**Solanum lycopersicum LOC101248455 – Aconitate hydratase**

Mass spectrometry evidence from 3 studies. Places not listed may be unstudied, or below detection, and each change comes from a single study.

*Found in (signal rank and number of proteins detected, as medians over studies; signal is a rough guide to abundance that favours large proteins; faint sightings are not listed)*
stamen  rank 96 of 2100 (1 study)
leaf  rank 920 of 2100 (1 study)

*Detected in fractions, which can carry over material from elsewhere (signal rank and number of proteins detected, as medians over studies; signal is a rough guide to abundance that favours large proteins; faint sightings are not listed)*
phloem exudate  rank 46 of 1900 (1 study)